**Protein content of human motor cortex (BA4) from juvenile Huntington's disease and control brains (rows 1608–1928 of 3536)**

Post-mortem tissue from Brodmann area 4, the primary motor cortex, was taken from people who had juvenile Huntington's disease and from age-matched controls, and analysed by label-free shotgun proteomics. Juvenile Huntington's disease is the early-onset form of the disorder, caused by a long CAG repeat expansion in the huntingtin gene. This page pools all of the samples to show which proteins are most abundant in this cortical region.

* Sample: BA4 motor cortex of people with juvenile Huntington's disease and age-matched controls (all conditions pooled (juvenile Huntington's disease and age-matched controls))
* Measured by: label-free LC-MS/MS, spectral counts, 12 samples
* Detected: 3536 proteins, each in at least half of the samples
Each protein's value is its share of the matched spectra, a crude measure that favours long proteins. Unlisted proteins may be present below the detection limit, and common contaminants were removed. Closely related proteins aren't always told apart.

Heterogeneous nuclear ribonucleoprotein D-like (HNRNPDL): 0.014%; Mimecan (OGN): 0.014%, detected in 9 of 12; Prefoldin subunit 2 (PFDN2): 0.014%; Neurofibromin (NF1): 0.014%; Calcium uniporter protein, mitochondrial (MCU): 0.014%; Isochorismatase domain-containing protein 1 (ISOC1): 0.014%; STE20/SPS1-related proline-alanine-rich protein kinase (STK39): 0.014%; Vacuolar protein sorting-associated protein 26A (VPS26A): 0.014%; Small ribosomal subunit protein eS17 (RPS17): 0.014%; Nuclear transport factor 2 (NUTF2): 0.014%; Costars family protein ABRACL (ABRACL): 0.014%; AP-2 complex subunit sigma (AP2S1): 0.014%; GDP-L-fucose synthase (GFUS): 0.014%; NADH dehydrogenase [ubiquinone] 1 beta subcomplex subunit 1 (NDUFB1): 0.014%; Acyl-coenzyme A thioesterase 13 (ACOT13): 0.014%; Calmodulin-regulated spectrin-associated protein 2 (CAMSAP2): 0.014%; UBX domain-containing protein 1 (UBXN1): 0.014%; 1-phosphatidylinositol 4,5-bisphosphate phosphodiesterase gamma-1 (PLCG1): 0.014%; Prefoldin subunit 3 (VBP1): 0.014%; Activated RNA polymerase II transcriptional coactivator p15 (SUB1): 0.014%; Small ribosomal subunit protein uS9 (RPS16): 0.014%; Mitochondrial pyruvate carrier 2 (MPC2): 0.014%; RAC-gamma serine/threonine-protein kinase (AKT3): 0.014%; Medium-chain specific acyl-CoA dehydrogenase, mitochondrial (ACADM): 0.014%; Endothelial differentiation-related factor 1 (EDF1): 0.014%.
Transmembrane protein 126A (TMEM126A): 0.014%; Neogenin (NEO1): 0.014%; V-type proton ATPase 16 kDa proteolipid subunit c (ATP6V0C): 0.014%; Phosphopentomutase (PGM2): 0.014%; ATP-binding cassette sub-family E member 1 (ABCE1): 0.014%; Adhesion G protein-coupled receptor L1 (ADGRL1): 0.013%; Eukaryotic translation initiation factor 5 (EIF5): 0.013%; Guanine nucleotide-binding protein G(I)/G(S)/G(O) subunit gamma-5 (GNG5): 0.013%; ER membrane protein complex subunit 1 (EMC1): 0.013%; Cytochrome c oxidase subunit 7A2-like, mitochondrial (COX7A2L): 0.013%; Soluble lamin-associated protein of 75 kDa (FAM169A): 0.013%; Prefoldin subunit 6 (PFDN6): 0.013%; Maturin (MTURN): 0.013%; Ral GTPase-activating protein subunit beta (RALGAPB): 0.013%; Ragulator complex protein LAMTOR1 (LAMTOR1): 0.013%; 5'-3' exonuclease PLD3 (PLD3): 0.013%; Sorbin and SH3 domain-containing protein 1 (SORBS1): 0.013%; Phospholipid phosphatase 3 (PLPP3): 0.013%; Sodium/calcium exchanger 1 (SLC8A1): 0.013%; Complex I assembly factor ACAD9, mitochondrial (ACAD9): 0.013%; Calpain-5 (CAPN5): 0.013%; Ubiquitin-like protein 4A (UBL4A): 0.013%; Ketosamine-3-kinase (FN3KRP): 0.013%; Copine-1 (CPNE1): 0.013%; Myelin-oligodendrocyte glycoprotein (MOG): 0.013%.
MICOS complex subunit MIC60 (IMMT): 0.013%; WD repeat-containing protein 17 (WDR17): 0.013%, detected in 11 of 12; Lymphocyte antigen 6H (LY6H): 0.013%; Serine/threonine-protein phosphatase PP1-alpha catalytic subunit (PPP1CA): 0.013%; Kinesin-like protein KIF3A (KIF3A): 0.013%; Large ribosomal subunit protein uL29 (RPL35): 0.013%; Coronin-1B (CORO1B): 0.013%; Peptidyl-prolyl cis-trans isomerase FKBP8 (FKBP8): 0.013%; Proteasome subunit beta type-4 (PSMB4): 0.013%; Dehydrogenase/reductase SDR family member 7 (DHRS7): 0.013%; Microtubule-associated protein 1 light chain 3 alpha (MAP1LC3A): 0.013%; Dedicator of cytokinesis protein 3 (DOCK3): 0.013%; Proline-rich protein 36 (PRR36): 0.013%; Spectrin alpha chain, erythrocytic 1 (SPTA1): 0.013%; Endophilin-B1 (SH3GLB1): 0.013%; Rho GTPase-activating protein 26 (ARHGAP26): 0.013%; Phosphoribosylformylglycinamidine synthase (PFAS): 0.013%; T-complex protein 1 subunit epsilon (CCT5): 0.013%; Large ribosomal subunit protein eL14 (RPL14): 0.013%; Importin subunit alpha-7 (KPNA6): 0.013%; Calcium/calmodulin-dependent protein kinase type 1 (CAMK1): 0.013%; Lysophosphatidylserine lipase ABHD12 (ABHD12): 0.013%; Dual specificity mitogen-activated protein kinase kinase 6 (MAP2K6): 0.013%; DnaJ homolog subfamily A member 4 (DNAJA4): 0.013%; Tropomodulin-1 (TMOD1): 0.013%.
Polypyrimidine tract-binding protein 1 (PTBP1): 0.013%; Glutathione S-transferase Mu 1 (GSTM1): 0.013%, detected in 11 of 12; Laminin subunit alpha-2 (LAMA2): 0.013%; Synaptogyrin-1 (SYNGR1): 0.013%; Proteasome activator complex subunit 2 (PSME2): 0.013%; NAD-dependent protein deacylase sirtuin-5, mitochondrial (SIRT5): 0.013%; Fermitin family homolog 2 (FERMT2): 0.013%; Cytochrome c oxidase subunit 7A2, mitochondrial (COX7A2): 0.013%; Elongation factor Ts, mitochondrial (TSFM): 0.013%; Protein MAL2 (MAL2): 0.013%; Rho GTPase-activating protein 21 (ARHGAP21): 0.013%; Kinesin-like protein KIF1A (KIF1A): 0.013%; Cleavage and polyadenylation specificity factor subunit 5 (NUDT21): 0.013%; Bisphosphoglycerate mutase (BPGM): 0.013%; Neurabin-1 (PPP1R9A): 0.013%; Disintegrin and metalloproteinase domain-containing protein 10 (ADAM10): 0.013%; CXXC motif containing zinc binding protein (CZIB): 0.013%; Rab GTPase-activating protein 1 (RABGAP1): 0.013%; TAR DNA-binding protein 43 (TARDBP): 0.013%; ADP-ribosylation factor 4 (ARF4): 0.013%; Stromal membrane-associated protein 1 (SMAP1): 0.013%; Constitutive coactivator of PPAR-gamma-like protein 1 (FAM120A): 0.013%; Synaptogyrin-3 (SYNGR3): 0.013%; Malectin (MLEC): 0.013%; Ciliary neurotrophic factor receptor subunit alpha (CNTFR): 0.013%.
Eukaryotic peptide chain release factor GTP-binding subunit ERF3A (GSPT1): 0.013%; Eukaryotic translation initiation factor 3 subunit J (EIF3J): 0.013%; Plasmolipin (PLLP): 0.013%; Rho GTPase-activating protein 44 (ARHGAP44): 0.013%; ADP-ribosylation factor-like protein 8B (ARL8B): 0.013%; UPF0606 protein KIAA1549 (KIAA1549): 0.013%; Eukaryotic translation initiation factor 3 subunit G (EIF3G): 0.013%; MAP6 domain-containing protein 1 (MAP6D1): 0.013%; Ubiquitin-conjugating enzyme E2 D2 (UBE2D2): 0.013%; DnaJ homolog subfamily A member 3, mitochondrial (DNAJA3): 0.013%; NADH dehydrogenase [ubiquinone] 1 beta subcomplex subunit 3 (NDUFB3): 0.012%; Aminoacyl tRNA synthase complex-interacting multifunctional protein 2 (AIMP2): 0.012%; Sorting nexin-6 (SNX6): 0.012%; Ral GTPase-activating protein subunit alpha-1 (RALGAPA1): 0.012%; Large ribosomal subunit protein uL15 (RPL27A): 0.012%; F-box only protein 41 (FBXO41): 0.012%; Eukaryotic translation initiation factor 1 (EIF1): 0.012%; Potassium voltage-gated channel subfamily A member 2 (KCNA2): 0.012%; Synaptoporin (SYNPR): 0.012%; Guanine nucleotide-binding protein G(I)/G(S)/G(O) subunit gamma-10 (GNG10): 0.012%; EH domain-containing protein 2 (EHD2): 0.012%; Farnesyl pyrophosphate synthase (FDPS): 0.012%; Protein Hook homolog 3 (HOOK3): 0.012%; CKLF-like MARVEL transmembrane domain-containing protein 5 (CMTM5): 0.012%; Neuroligin-2 (NLGN2): 0.012%.
Eukaryotic translation initiation factor 3 subunit F (EIF3F): 0.012%; Mitochondrial outer membrane protein SLC25A46 (SLC25A46): 0.012%; Splicing factor 3B subunit 3 (SF3B3): 0.012%; Aldehyde dehydrogenase family 3 member A2 (ALDH3A2): 0.012%; Exocyst complex component 6B (EXOC6B): 0.012%; KH domain-containing RNA-binding protein QKI (QKI): 0.012%; Probable ATP-dependent RNA helicase DDX5 (DDX5): 0.012%; Polyribonucleotide nucleotidyltransferase 1, mitochondrial (PNPT1): 0.012%; Leucine-rich repeat LGI family member 3 (LGI3): 0.012%, detected in 11 of 12; Ras-related protein Rab-23 (RAB23): 0.012%; Arginine--tRNA ligase, cytoplasmic (RARS1): 0.012%; Protocadherin-7 (PCDH7): 0.012%; Cyclin-dependent kinase 18 (CDK18): 0.012%; Ragulator complex protein LAMTOR3 (LAMTOR3): 0.012%; WAS/WASL-interacting protein family member 2 (WIPF2): 0.012%; Syntaxin-binding protein 5-like (STXBP5L): 0.012%; Isoamyl acetate-hydrolyzing esterase 1 homolog (IAH1): 0.012%; Phospholipase A-2-activating protein (PLAA): 0.012%; Na(+)/H(+) exchange regulatory cofactor NHE-RF2 (NHERF2): 0.012%; Actin-related protein 10 (ACTR10): 0.012%; Mitochondrial import inner membrane translocase subunit Tim9 (TIMM9): 0.012%; V-type proton ATPase subunit S1 (ATP6AP1): 0.012%; Enoyl-CoA delta isomerase 2 (ECI2): 0.012%; Bis(5'-nucleosyl)-tetraphosphatase [asymmetrical] (NUDT2): 0.012%; BOS complex subunit NOMO3 (NOMO3/NOMO2): 0.012%.
Amyloid beta precursor protein binding family B member 1 (APBB1): 0.012%; Cytochrome b-c1 complex subunit 9 (UQCR10): 0.012%; Aminoacyl tRNA synthase complex-interacting multifunctional protein 1 (AIMP1): 0.012%; Calcineurin B homologous protein 3 (TESC): 0.012%; 26S proteasome non-ATPase regulatory subunit 10 (PSMD10): 0.012%; Heterogeneous nuclear ribonucleoprotein A/B (HNRNPAB): 0.012%; Glycogenin-1 (GYG1): 0.012%; Brefeldin A-inhibited guanine nucleotide-exchange protein 2 (ARFGEF2): 0.012%; Copine-4 (CPNE4): 0.012%; MMS19 nucleotide excision repair protein homolog (MMS19): 0.012%; Phosphatidylinositol-3-phosphate phosphatase MTMR1 (MTMR1): 0.012%; Stomatin (STOM): 0.012%; Cysteine and histidine-rich domain-containing protein 1 (CHORDC1): 0.012%; HBS1-like protein (HBS1L): 0.012%; Sickle tail protein homolog (KIAA1217): 0.012%, detected in 11 of 12; Fructose-2,6-bisphosphatase TIGAR (TIGAR): 0.012%; Solute carrier family 2, facilitated glucose transporter member 1 (SLC2A1): 0.012%; Cdc42 effector protein 4 (CDC42EP4): 0.012%, detected in 11 of 12; Inactive hydroxysteroid dehydrogenase-like protein 1 (HSDL1): 0.012%; Sorting nexin-9 (SNX9): 0.012%; Mitochondrial adenyl nucleotide antiporter SLC25A25 (SLC25A25): 0.012%; Dystrobrevin alpha (DTNA): 0.012%; Splicing factor 3B subunit 1 (SF3B1): 0.012%; Adenylate cyclase type 2 (ADCY2): 0.012%; Small ribosomal subunit protein uS10 (RPS20): 0.012%.
T-complex protein 11-like protein 1 (TCP11L1): 0.012%; Ras-related protein Rap-2b (RAP2B): 0.012%; Large ribosomal subunit protein eL24 (RPL24): 0.012%; Microtubule-associated protein 1 light chain 3 beta 2 (MAP1LC3B2/MAP1LC3B): 0.012%; TBC1 domain family member 17 (TBC1D17): 0.012%; Amyloid beta precursor like protein 1 (APLP1): 0.012%; COP9 signalosome complex subunit 7a (COPS7A): 0.012%; Kinesin-like protein KIF3B (KIF3B): 0.012%; Mitochondrial import receptor subunit TOM40 homolog (TOMM40): 0.012%; RalA-binding protein 1 (RALBP1): 0.012%; Ubiquitin carboxyl-terminal hydrolase isozyme L5 (UCHL5): 0.012%; Serine/threonine-protein phosphatase CPPED1 (CPPED1): 0.012%; Ras-related protein Rab-2B (RAB2B): 0.012%; Ubiquitin-fold modifier-conjugating enzyme 1 (UFC1): 0.012%; Acyl-protein thioesterase 1 (LYPLA1): 0.012%; Homeodomain-only protein (HOPX): 0.012%; Ubiquilin-1 (UBQLN1): 0.012%; Dynein light chain 1, cytoplasmic (DYNLL1): 0.012%; Pleckstrin homology domain-containing family B member 1 (PLEKHB1): 0.012%; Disks large-associated protein 4 (DLGAP4): 0.012%; Regulator of G-protein signaling 6 (RGS6): 0.012%; ADP-ribosylation factor 6 (ARF6): 0.012%; Tropomyosin beta chain (TPM2): 0.012%, detected in 10 of 12; Proteasome adapter and scaffold protein ECM29 (ECPAS): 0.012%; Nebulette (NEBL): 0.012%.
TATA-binding protein-associated factor 2N (TAF15): 0.012%; Protein unc-13 homolog A (UNC13A): 0.012%; Calcineurin B homologous protein 1 (CHP1): 0.012%; Protein prune homolog 2 (PRUNE2): 0.011%; Exocyst complex component 1 (EXOC1): 0.011%; Malignant T-cell-amplified sequence 1 (MCTS1): 0.011%; Eukaryotic translation initiation factor 3 subunit C (EIF3C): 0.011%; Tropomyosin alpha-1 chain (TPM1): 0.011%; Carnosine synthase 1 (CARNS1): 0.011%, detected in 10 of 12; Transmembrane emp24 domain-containing protein 10 (TMED10): 0.011%; Retinol dehydrogenase 11 (RDH11): 0.011%; Neurolysin, mitochondrial (NLN): 0.011%, detected in 11 of 12; Rho GDP-dissociation inhibitor 2 (ARHGDIB): 0.011%; Protein transport protein Sec24B (SEC24B): 0.011%; Tubulin--tyrosine ligase-like protein 12 (TTLL12): 0.011%; Glutamine amidotransferase-like class 1 domain-containing protein 1 (GATD1): 0.011%; Beta-1-syntrophin (SNTB1): 0.011%; ATPase inhibitor, mitochondrial (ATP5IF1): 0.011%; Succinate--CoA ligase [GDP-forming] subunit beta, mitochondrial (SUCLG2): 0.011%; Chaperone Ric-8A (RIC8A): 0.011%; CD44 antigen (CD44): 0.011%; Tricarboxylate transport protein, mitochondrial (SLC25A1): 0.011%; T-cell immunomodulatory protein (ITFG1): 0.011%; 5'-AMP-activated protein kinase subunit beta-2 (PRKAB2): 0.011%; Protein phosphatase 1 regulatory subunit 1B (PPP1R1B): 0.011%.
Fibromodulin (FMOD): 0.011%; Laminin subunit alpha-5 (LAMA5): 0.011%, detected in 11 of 12; 26S proteasome non-ATPase regulatory subunit 4 (PSMD4): 0.011%; Damage-control phosphatase ARMT1 (ARMT1): 0.011%; Inositol-3-phosphate synthase 1 (ISYNA1): 0.011%; Protein S100-A9 (S100A9): 0.011%; NHP2-like protein 1 (SNU13): 0.011%; Large neutral amino acids transporter small subunit 1 (SLC7A5): 0.011%; Protein transport protein Sec23A (SEC23A): 0.011%; Glycogen synthase kinase-3 beta (GSK3B): 0.011%; Lipoma-preferred partner (LPP): 0.011%; Arf-GAP with dual PH domain-containing protein 1 (ADAP1): 0.011%; Prefoldin subunit 4 (PFDN4): 0.011%; 26S proteasome non-ATPase regulatory subunit 8 (PSMD8): 0.011%; Late secretory pathway protein AVL9 homolog (AVL9): 0.011%; Protein S100-A8 (S100A8): 0.011%, detected in 11 of 12; Glutathione S-transferase theta-2B (GSTT2B): 0.011%, detected in 11 of 12; Adenosine 5'-monophosphoramidase HINT3 (HINT3): 0.011%; Sortilin (SORT1): 0.011%; Large ribosomal subunit protein eL30 (RPL30): 0.011%; U8 snoRNA-decapping enzyme (NUDT16): 0.011%; RuvB-like 2 (RUVBL2): 0.011%, detected in 11 of 12; Ras-related protein Rab-39B (RAB39B): 0.011%; Small ribosomal subunit protein eS26 (RPS26): 0.011%; Dynein light chain Tctex-type 3 (DYNLT3): 0.011%.
MICOS complex subunit MIC27 (APOOL): 0.011%; Glutaredoxin-3 (GLRX3): 0.011%; Regulator of nonsense transcripts 1 (UPF1): 0.011%; Coiled-coil domain-containing protein 6 (CCDC6): 0.011%; Heterogeneous nuclear ribonucleoprotein A0 (HNRNPA0): 0.011%; Cullin-1 (CUL1): 0.011%; Peroxisomal membrane protein PEX14 (PEX14): 0.011%; Ubiquitin-conjugating enzyme E2 variant 1 (UBE2V1): 0.011%; Lysosome-associated membrane glycoprotein 2 (LAMP2): 0.011%; Eukaryotic initiation factor 4A-I (EIF4A1): 0.011%; Basal cell adhesion molecule (BCAM): 0.011%; Prostaglandin reductase 2 (PTGR2): 0.011%; Large ribosomal subunit protein uL14 (RPL23): 0.011%; Glutamate receptor 3 (GRIA3): 0.011%; Cyclin-Y (CCNY): 0.011%; ADP-ribosylation factor-like protein 15 (ARL15): 0.011%; Enhancer of rudimentary homolog (ERH): 0.011%; Guanine nucleotide-binding protein G(I)/G(S)/G(O) subunit gamma-4 (GNG4): 0.011%; Inositol polyphosphate 1-phosphatase (INPP1): 0.011%; Neurofilament medium polypeptide (NEFM): 0.011%; Transmembrane protein 33 (TMEM33): 0.011%; Ras-related protein Rab-6A (RAB6A): 0.011%; Serine/threonine-protein phosphatase 6 regulatory subunit 2 (PPP6R2): 0.011%; Polyadenylate-binding protein-interacting protein 1 (PAIP1): 0.011%; Integrin beta-1 (ITGB1): 0.011%, detected in 11 of 12.
Phosphofurin acidic cluster sorting protein 2 (PACS2): 0.011%; Prothymosin alpha (PTMA): 0.011%; Protein SEC13 homolog (SEC13): 0.011%; Isovaleryl-CoA dehydrogenase, mitochondrial (IVD): 0.011%; Bleomycin hydrolase (BLMH): 0.011%; Protein phosphatase 1F (PPM1F): 0.011%; Claudin-11 (CLDN11): 0.011%; Ras-related protein Rab-12 (RAB12): 0.011%; Aldehyde dehydrogenase X, mitochondrial (ALDH1B1): 0.011%, detected in 11 of 12; Disheveled-associated activator of morphogenesis 2 (DAAM2): 0.011%; Thiosulfate sulfurtransferase (TST): 0.011%; Ubiquinone biosynthesis protein COQ9, mitochondrial (COQ9): 0.011%; Dolichyl-diphosphooligosaccharide--protein glycosyltransferase 48 kDa subunit (DDOST): 0.011%; Ubiquitin B (UBB): 0.011%; Sodium/potassium/calcium exchanger 2 (SLC24A2): 0.011%; CD82 antigen (CD82): 0.011%; Small VCP/p97-interacting protein (SVIP): 0.011%; Small nuclear ribonucleoprotein Sm D2 (SNRPD2): 0.011%; Cellular retinoic acid-binding protein 1 (CRABP1): 0.011%; Lysophospholipase-like protein 1 (LYPLAL1): 0.011%; Nidogen-2 (NID2): 0.011%; Sodium/hydrogen exchanger 1 (SLC9A1): 0.011%; Thioredoxin domain-containing protein 17 (TXNDC17): 0.01%; Thioredoxin-related transmembrane protein 4 (TMX4): 0.01%; Immunoglobulin lambda constant 2 (IGLC2/IGLC3): 0.01%.
NADH-ubiquinone oxidoreductase 75 kDa subunit, mitochondrial (NDUFS1): 0.01%; U5 small nuclear ribonucleoprotein 200 kDa helicase (SNRNP200): 0.01%; 55 kDa erythrocyte membrane protein (MPP1): 0.01%, detected in 11 of 12; Proteasome inhibitor PI31 subunit (PSMF1): 0.01%; Trafficking protein particle complex subunit 1 (TRAPPC1): 0.01%; Disco-interacting protein 2 homolog C (DIP2C): 0.01%; MTOR-associated protein MEAK7 (MEAK7): 0.01%; Copine-3 (CPNE3): 0.01%; Apical junction component 1 homolog (AJM1): 0.01%; Rho guanine nucleotide exchange factor 11 (ARHGEF11): 0.01%; Elongation factor G, mitochondrial (GFM1): 0.01%; Monocarboxylate transporter 1 (SLC16A1): 0.01%; Threonine synthase-like 1 (THNSL1): 0.01%; Cysteine protease ATG4B (ATG4B): 0.01%; Transcription factor BTF3 homolog 4 (BTF3L4): 0.01%; ATP synthase F(0) complex subunit j, mitochondrial (ATP5MJ): 0.01%; Myelin expression factor 2 (MYEF2): 0.01%; Eukaryotic translation initiation factor 3 subunit E (EIF3E): 0.01%, detected in 11 of 12; Maestro heat-like repeat-containing protein family member 1 (MROH1): 0.01%; Cytosolic purine 5'-nucleotidase (NT5C2): 0.01%; 116 kDa U5 small nuclear ribonucleoprotein component (EFTUD2): 0.01%.